## LOC100286188 (Temperature-induced lipocalin-1), Zea mays [A0A1D6KNU5]

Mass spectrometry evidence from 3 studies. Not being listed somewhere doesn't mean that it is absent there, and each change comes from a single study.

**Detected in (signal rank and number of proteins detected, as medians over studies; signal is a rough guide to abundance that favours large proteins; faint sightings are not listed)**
• leaf  no. 1000 of 1500 (1 study)
• root  no. 2900 of 5200 (1 study)

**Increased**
• leaves of popcorn maize seedlings of the osmotic-tolerant inbred line 1824-2; PEG osmotic stress vs control in tolerant line: 2.1-fold (n=3)

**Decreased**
• leaves of drought-tolerant popcorn inbred line L71 (Zea mays var. everta); water stress vs well-watered: quantified only in tolerant irrigated (n=3)